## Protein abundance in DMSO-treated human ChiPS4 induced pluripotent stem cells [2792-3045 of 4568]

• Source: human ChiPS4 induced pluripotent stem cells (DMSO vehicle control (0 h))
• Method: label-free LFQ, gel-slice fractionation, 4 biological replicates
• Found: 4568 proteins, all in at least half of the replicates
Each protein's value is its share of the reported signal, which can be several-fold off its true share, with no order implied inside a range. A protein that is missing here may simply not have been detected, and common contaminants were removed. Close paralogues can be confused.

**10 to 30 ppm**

| gene name | accession | name |
| --- | --- | --- |
| AAR2 | Q9Y312 | Protein AAR2 homolog |
| ABCB7 | O75027 | Iron-sulfur clusters transporter ABCB7, mitochondrial |
| ABHD11 | Q8NFV4 | sn-1-specific diacylglycerol lipase ABHD11 |
| ABT1 | Q9ULW3 | Activator of basal transcription 1 |
| ADI1 | Q9BV57 | Acireductone dioxygenase |
| AMPD2 | Q01433 | AMP deaminase 2 |
| APOO | Q9BUR5 | MICOS complex subunit MIC26 |
| ARFGEF2 | Q9Y6D5 | Brefeldin A-inhibited guanine nucleotide-exchange protein 2 |
| ARL8B | Q9NVJ2 | ADP-ribosylation factor-like protein 8B |
| ARMCX2 | Q7L311 | Armadillo repeat-containing X-linked protein 2 |
| ARRB2 | P32121 | Beta-arrestin-2 |
| AS3MT | Q9HBK9 | Arsenite methyltransferase |
| ASL | P04424 | Argininosuccinate lyase |
| ATG4B | Q9Y4P1 | Cysteine protease ATG4B |
| ATL3 | Q6DD88 | Atlastin-3 |
| ATP6V0A1 | Q93050 | V-type proton ATPase 116 kDa subunit a 1 |
| ATP6V1F | Q16864 | V-type proton ATPase subunit F |
| B4GALT4 | O60513 | Beta-1,4-galactosyltransferase 4 |
| BACC1 | Q8IXM2 | BPTF-associated chromatin complex component 1 |
| BAG5 | Q9UL15 | BAG family molecular chaperone regulator 5 |
| BPHL | Q86WA6 | Serine hydrolase BPHL |
| BRCC3 | P46736 | Lys-63-specific deubiquitinase BRCC36 |
| CAMSAP3 | Q9P1Y5 | Calmodulin-regulated spectrin-associated protein 3 |
| CAVIN1 | Q6NZI2 | Caveolae-associated protein 1 |
| CC2D1A | Q6P1N0 | Coiled-coil and C2 domain-containing protein 1A |
| CCNB2 | O95067 | G2/mitotic-specific cyclin-B2 |
| CD2BP2 | O95400 | CD2 antigen cytoplasmic tail-binding protein 2 |
| CDC34 | P49427 | Ubiquitin-conjugating enzyme E2 R1 |
| CDC40 | O60508 | Pre-mRNA-processing factor 17 |
| CDK4 | P11802 | Cyclin-dependent kinase 4 |
| CDK5RAP3 | Q96JB5 | CDK5 regulatory subunit-associated protein 3 |
| CDKN2AIP | Q9NXV6 | CDKN2A-interacting protein |
| CDKN2AIPNL | Q96HQ2 | CDKN2AIP N-terminal-like protein |
| CENPH | Q9H3R5 | Centromere protein H |
| CEP131 | Q9UPN4 | Centrosomal protein of 131 kDa |
| CFAP20 | Q9Y6A4 | Cilia- and flagella-associated protein 20 |
| CHMP2B | Q9UQN3 | Charged multivesicular body protein 2b |
| CIP2A | Q8TCG1 | Protein CIP2A |
| CISD1 | Q9NZ45 | CDGSH iron-sulfur domain-containing protein 1 |
| CKAP2 | Q8WWK9 | Cytoskeleton-associated protein 2 |
| CLIP2 | Q9UDT6 | CAP-Gly domain-containing linker protein 2 |
| CLPP | Q16740 | ATP-dependent Clp protease proteolytic subunit, mitochondrial |
| COL4A2 | P08572 | Collagen alpha-2(IV) chain |
| COMMD1 | Q8N668 | COMM domain-containing protein 1 |
| CORO1A | P31146 | Coronin-1A |
| CORO7 | P57737 | Coronin-7 |
| COX20 | Q5RI15 | Cytochrome c oxidase assembly protein COX20, mitochondrial |
| COX7A2 | P14406 | Cytochrome c oxidase subunit 7A2, mitochondrial |
| COX7A2L | O14548 | Cytochrome c oxidase subunit 7A2-like, mitochondrial |
| CREB1 | P16220 | Cyclic AMP-responsive element-binding protein 1 |
| CRLF1 | O75462 | Cytokine receptor-like factor 1 |
| CTCF | P49711 | Transcriptional repressor CTCF |
| CTTNBP2NL | Q9P2B4 | CTTNBP2 N-terminal-like protein |
| CUL4A | Q13619 | Cullin-4A |
| CWC22 | Q9HCG8 | Pre-mRNA-splicing factor CWC22 homolog |
| CZIB | Q9NWV4 | CXXC motif containing zinc binding protein |
| DCAF1 | Q9Y4B6 | DDB1- and CUL4-associated factor 1 |
| DDX49 | Q9Y6V7 | Probable ATP-dependent RNA helicase DDX49 |
| DENND10/DENND10P1 | Q8TCE6 | DENN domain-containing protein 10 |
| DERL1 | Q9BUN8 | Derlin-1 |
| DHFR | P00374 | Dihydrofolate reductase |
| DNAJB12 | Q9NXW2 | DnaJ homolog subfamily B member 12 |
| DOCK7 | Q96N67 | Dedicator of cytokinesis protein 7 |
| DR1 | Q01658 | Protein Dr1 |
| DSCC1 | Q9BVC3 | Sister chromatid cohesion protein DCC1 |
| EIF1AD | Q8N9N8 | Probable RNA-binding protein EIF1AD |
| ELOA | Q14241 | Elongin-A |
| EPB41 | P11171 | Protein 4.1 |
| EPS15 | P42566 | Epidermal growth factor receptor substrate 15 |
| ESYT2 | A0FGR8 | Extended synaptotagmin-2 |
| EXOC5 | O00471 | Exocyst complex component 5 |
| EXOSC7 | Q15024 | Exosome complex component RRP42 |
| EXOSC8 | Q96B26 | Exosome complex component RRP43 |
| EXTL2 | Q9UBQ6 | Exostosin-like 2 |
| EYA3 | Q99504 | Protein phosphatase EYA3 |
| F8A1 | P23610 | 40-kDa huntingtin-associated protein |
| FBLN2 | P98095 | Fibulin-2 |
| FKBP15 | Q5T1M5 | FK506-binding protein 15 |
| GAA | P10253 | Lysosomal alpha-glucosidase |
| GATAD2B | Q8WXI9 | Transcriptional repressor p66-beta |
| GCC2 | Q8IWJ2 | GRIP and coiled-coil domain-containing protein 2 |
| GEMIN2 | O14893 | Gem-associated protein 2 |
| GINS4 | Q9BRT9 | DNA replication complex GINS protein SLD5 |
| GNA11 | P29992 | Guanine nucleotide-binding protein subunit alpha-11 |
| GNAO1 | P09471 | Guanine nucleotide-binding protein G(o) subunit alpha |
| GPT2 | Q8TD30 | Alanine aminotransferase 2 |
| GRB7 | Q14451 | Growth factor receptor-bound protein 7 |
| GSE1 | Q14687 | Genetic suppressor element 1 |
| GSS | P48637 | Glutathione synthetase |
| H2AC21 | Q8IUE6 | Histone H2A type 2-B |
| H3BN98 | H3BN98 | 40S ribosomal protein S15a |
| HAUS6 | Q7Z4H7 | HAUS augmin-like complex subunit 6 |
| HEATR5A | Q86XA9 | HEAT repeat-containing protein 5A |
| HELZ | P42694 | Probable helicase with zinc finger domain |
| HERC5 | Q9UII4 | E3 ISG15--protein ligase HERC5 |
| HIF1AN | Q9NWT6 | Hypoxia-inducible factor 1-alpha inhibitor |
| HIP1 | O00291 | Huntingtin-interacting protein 1 |
| HMG20A | Q9NP66 | High mobility group protein 20A |
| HMGA2 | P52926 | High mobility group protein HMGI-C |
| HNRNPLL | Q8WVV9 | Heterogeneous nuclear ribonucleoprotein L-like |
| HPDL | Q96IR7 | 4-hydroxyphenylpyruvate dioxygenase-like protein |
| HTATIP2 | Q9BUP3 | Protein HTATIP2 |
| HTATSF1 | O43719 | 17S U2 SnRNP complex component HTATSF1 |
| IKBIP | Q70UQ0 | Inhibitor of nuclear factor kappa-B kinase-interacting protein |
| IMPA2 | O14732 | Inositol monophosphatase 2 |
| IVNS1ABP | Q9Y6Y0 | Influenza virus NS1A-binding protein |
| KIF13B | Q9NQT8 | Kinesin-like protein KIF13B |
| KIF14 | Q15058 | Kinesin-like protein KIF14 |
| KYAT1 | Q16773 | Kynurenine--oxoglutarate transaminase 1 |
| LIN28B | Q6ZN17 | Protein lin-28 homolog B |
| LMCD1 | Q9NZU5 | LIM and cysteine-rich domains protein 1 |
| LMO7 | Q8WWI1 | LIM domain only protein 7 |
| LSG1 | Q9H089 | Large subunit GTPase 1 homolog |
| LYN | P07948 | Tyrosine-protein kinase Lyn |
| LYPLAL1 | Q5VWZ2 | Lysophospholipase-like protein 1 |
| M0QYT0 | M0QYT0 | RRM domain-containing protein |
| MAGT1 | Q9H0U3 | Dolichyl-diphosphooligosaccharide--protein glycosyltransferase subunit MAGT1 |
| MAPK8 | P45983 | Mitogen-activated protein kinase 8 |
| MCM3AP | O60318 | Germinal-center associated nuclear protein |
| MED4 | Q9NPJ6 | Mediator of RNA polymerase II transcription subunit 4 |
| MFSD10 | Q14728 | Major facilitator superfamily domain-containing protein 10 |
| MIPEP | Q99797 | Mitochondrial intermediate peptidase |
| MON2 | Q7Z3U7 | Protein MON2 homolog |
| MRPL20 | Q9BYC9 | Large ribosomal subunit protein bL20m |
| MRPS16 | Q9Y3D3 | Small ribosomal subunit protein bS16m |
| MRPS2 | Q9Y399 | Small ribosomal subunit protein uS2m |
| NAA30 | Q147X3 | N-alpha-acetyltransferase 30 |
| NDUFA2 | O43678 | NADH dehydrogenase [ubiquinone] 1 alpha subcomplex subunit 2 |
| NDUFB6 | O95139 | NADH dehydrogenase [ubiquinone] 1 beta subcomplex subunit 6 |
| NF1 | P21359 | Neurofibromin |
| NHERF2 | Q15599 | Na(+)/H(+) exchange regulatory cofactor NHE-RF2 |
| NME3 | Q13232 | Nucleoside diphosphate kinase 3 |
| NOP14 | P78316 | Nucleolar protein 14 |
| NSA2 | O95478 | Ribosome biogenesis protein NSA2 homolog |
| NSMCE1 | Q8WV22 | Non-structural maintenance of chromosomes element 1 homolog |
| NSMCE3 | Q96MG7 | Non-structural maintenance of chromosomes element 3 homolog |
| NUDT15 | Q9NV35 | Nucleotide triphosphate diphosphatase NUDT15 |
| NUDT16 | Q96DE0 | U8 snoRNA-decapping enzyme |
| NUDT2 | P50583 | Bis(5'-nucleosyl)-tetraphosphatase [asymmetrical] |
| ORMDL1 | Q9P0S3 | ORM1-like protein 1 |
| OTUD4 | Q01804 | OTU domain-containing protein 4 |
| PAK1IP1 | Q9NWT1 | p21-activated protein kinase-interacting protein 1 |
| PASK | Q96RG2 | PAS domain-containing serine/threonine-protein kinase |
| PDAP1 | Q13442 | 28 kDa heat- and acid-stable phosphoprotein |
| PDP1 | Q9P0J1 | [Pyruvate dehydrogenase [acetyl-transferring]]-phosphatase 1, mitochondrial |
| PEF1 | Q9UBV8 | Peflin |
| PHC1 | P78364 | Polyhomeotic-like protein 1 |
| PIGK | Q92643 | GPI-anchor transamidase |
| PIH1D1 | Q9NWS0 | PIH1 domain-containing protein 1 |
| PIK3C3 | Q8NEB9 | Phosphatidylinositol 3-kinase catalytic subunit type 3 |
| PITRM1 | Q5JRX3 | Presequence protease, mitochondrial |
| PKN1 | Q16512 | Serine/threonine-protein kinase N1 |
| PLOD1 | Q02809 | Procollagen-lysine,2-oxoglutarate 5-dioxygenase 1 |
| POLB | P06746 | DNA polymerase beta |
| POLD3 | Q15054 | DNA polymerase delta subunit 3 |
| POLR2J/POLR2J3/POLR2J2 | P52435 | DNA-directed RNA polymerase II subunit RPB11-a |
| POLR3C | Q9BUI4 | DNA-directed RNA polymerase III subunit RPC3 |
| POLR3G | O15318 | DNA-directed RNA polymerase III subunit RPC7 |
| POM121 | Q96HA1 | Nuclear envelope pore membrane protein POM 121 |
| POU2F1/POU2F3 | P14859 | POU domain, class 2, transcription factor 1 |
| PPHLN1 | Q8NEY8 | Periphilin-1 |
| PPIF | P30405 | Peptidyl-prolyl cis-trans isomerase F, mitochondrial |
| PPL | O60437 | Periplakin |
| PPP3CA | Q08209 | Protein phosphatase 3 catalytic subunit alpha |
| PPP4R2 | Q9NY27 | Serine/threonine-protein phosphatase 4 regulatory subunit 2 |
| PRKAR2B | P31323 | cAMP-dependent protein kinase type II-beta regulatory subunit |
| PRR14L | Q5THK1 | Protein PRR14L |
| PRXL2A | Q9BRX8 | Peroxiredoxin-like 2A |
| PSME3IP1 | Q9GZU8 | PSME3-interacting protein |
| PTDSS1 | P48651 | Phosphatidylserine synthase 1 |
| PTGR2 | Q8N8N7 | Prostaglandin reductase 2 |
| PTPN6 | P29350 | Tyrosine-protein phosphatase non-receptor type 6 |
| QPCTL | Q9NXS2 | Glutaminyl-peptide cyclotransferase-like protein |
| RAB5B | P61020 | Ras-related protein Rab-5B |
| RABGAP1 | Q9Y3P9 | Rab GTPase-activating protein 1 |
| RACGAP1 | Q9H0H5 | Rac GTPase-activating protein 1 |
| RBM19 | Q9Y4C8 | Probable RNA-binding protein 19 |
| RBMXL1 | Q96E39 | RNA binding motif protein, X-linked-like-1 |
| REPS1 | Q96D71 | RalBP1-associated Eps domain-containing protein 1 |
| RER1 | O15258 | Protein RER1 |
| RIOX1 | Q9H6W3 | Ribosomal oxygenase 1 |
| RMDN3 | Q96TC7 | Regulator of microtubule dynamics protein 3 |
| RPP40 | O75818 | Ribonuclease P protein subunit p40 |
| RRAGD/RRAGC | Q9NQL2 | Ras-related GTP-binding protein D |
| S100A10 | P60903 | Protein S100-A10 |
| SAAL1 | Q96ER3 | Protein SAAL1 |
| SAP130 | Q9H0E3 | Histone deacetylase complex subunit SAP130 |
| SCAF4 | O95104 | SR-related and CTD-associated factor 4 |
| SCLY | Q96I15 | Selenocysteine lyase |
| SDHB | P21912 | Succinate dehydrogenase [ubiquinone] iron-sulfur subunit, mitochondrial |
| SEC61G | P60059 | Protein transport protein Sec61 subunit gamma |
| SETDB1 | Q15047 | Histone-lysine N-methyltransferase SETDB1 |
| SFRP2 | Q96HF1 | Secreted frizzled-related protein 2 |
| SH3BGRL3 | Q9H299 | SH3 domain-binding glutamic acid-rich-like protein 3 |
| SIGMAR1 | Q99720 | Sigma non-opioid intracellular receptor 1 |
| SLC25A24 | Q6NUK1 | Mitochondrial adenyl nucleotide antiporter SLC25A24 |
| SMAD4 | Q13485 | Mothers against decapentaplegic homolog 4 |
| SMARCC2 | Q8TAQ2 | SWI/SNF complex subunit SMARCC2 |
| SNX1 | Q13596 | Sorting nexin-1 |
| SPAG5 | Q96R06 | Sperm-associated antigen 5 |
| SQLE | Q14534 | Squalene monooxygenase |
| SRBD1 | Q8N5C6 | S1 RNA-binding domain-containing protein 1 |
| STK24 | Q9Y6E0 | Serine/threonine-protein kinase 24 |
| STRIP1 | Q5VSL9 | Striatin-interacting protein 1 |
| STX4 | Q12846 | Syntaxin-4 |
| SUCLG1 | P53597 | Succinate--CoA ligase [ADP/GDP-forming] subunit alpha, mitochondrial |
| SUGP1 | Q8IWZ8 | SURP and G-patch domain-containing protein 1 |
| SUN1 | O94901 | SUN domain-containing protein 1 |
| TACO1 | Q9BSH4 | Translational activator of cytochrome c oxidase 1 |
| TAF6 | P49848 | Transcription initiation factor TFIID subunit 6 |
| TAF7 | Q15545 | Transcription initiation factor TFIID subunit 7 |
| TBPL1 | P62380 | TATA box-binding protein-like 1 |
| TELO2 | Q9Y4R8 | Telomere length regulation protein TEL2 homolog |
| TFB2M | Q9H5Q4 | Dimethyladenosine transferase 2, mitochondrial |
| THOC3 | Q96J01 | THO complex subunit 3 |
| THOC5 | Q13769 | THO complex subunit 5 |
| TIA1 | C9JTN7 | TIA1 cytotoxic granule associated RNA binding protein |
| TIMM8B | Q9Y5J9 | Mitochondrial import inner membrane translocase subunit Tim8 B |
| TLE3 | Q04726 | Transducin-like enhancer protein 3 |
| TMED5 | Q9Y3A6 | Transmembrane emp24 domain-containing protein 5 |
| TMEM126A | Q9H061 | Transmembrane protein 126A |
| TMEM205 | Q6UW68 | Transmembrane protein 205 |
| TMEM209 | Q96SK2 | Transmembrane protein 209 |
| TMEM41B | Q5BJD5 | Transmembrane protein 41B |
| TMEM97 | Q5BJF2 | Sigma intracellular receptor 2 |
| TNIK | Q9UKE5 | TRAF2 and NCK-interacting protein kinase |
| TOE1 | Q96GM8 | Target of EGR1 protein 1 |
| TOM1 | O60784 | Target of Myb1 membrane trafficking protein |
| TOMM6 | Q96B49 | Mitochondrial import receptor subunit TOM6 homolog |
| TONSL | Q96HA7 | Tonsoku-like protein |
| TRAPPC11 | Q7Z392 | Trafficking protein particle complex subunit 11 |
| TRIM22 | Q8IYM9 | E3 ubiquitin-protein ligase TRIM22 |
| TRIP11 | Q15643 | Thyroid receptor-interacting protein 11 |
| TRMT5 | Q32P41 | tRNA (guanine(37)-N(1))-methyltransferase |
| TSC2 | P49815 | Tuberin |
| TST | Q16762 | Thiosulfate sulfurtransferase |
| TTC19 | Q6DKK2 | Tetratricopeptide repeat protein 19, mitochondrial |
| TTI2 | Q6NXR4 | TELO2-interacting protein 2 |
| TUBGCP2 | Q9BSJ2 | Gamma-tubulin complex component 2 |
| TUT1 | Q9H6E5 | Speckle targeted PIP5K1A-regulated poly(A) polymerase |
| TUT4 | Q5TAX3 | Terminal uridylyltransferase 4 |
| UBE2V2 | Q15819 | Ubiquitin-conjugating enzyme E2 variant 2 |
| UBR2 | Q8IWV8 | E3 ubiquitin-protein ligase UBR2 |
| UFM1 | P61960 | Ubiquitin-fold modifier 1 |
| UXS1 | Q8NBZ7 | UDP-glucuronic acid decarboxylase 1 |
| VAC14 | Q08AM6 | Protein VAC14 homolog |
| VPS4A | Q9UN37 | Vacuolar protein sorting-associated protein 4A |
| WDR4 | P57081 | tRNA (guanine-N(7)-)-methyltransferase non-catalytic subunit WDR4 |
| WDR70 | Q9NW82 | WD repeat-containing protein 70 |
| XRN1 | Q8IZH2 | 5'-3' exoribonuclease 1 |
| ZFC3H1 | O60293 | Zinc finger C3H1 domain-containing protein |
| ZNF281 | Q9Y2X9 | Zinc finger protein 281 |
| ZNF622 | Q969S3 | Cytoplasmic 60S subunit biogenesis factor ZNF622 |
| ZNF687 | Q8N1G0 | Zinc finger protein 687 |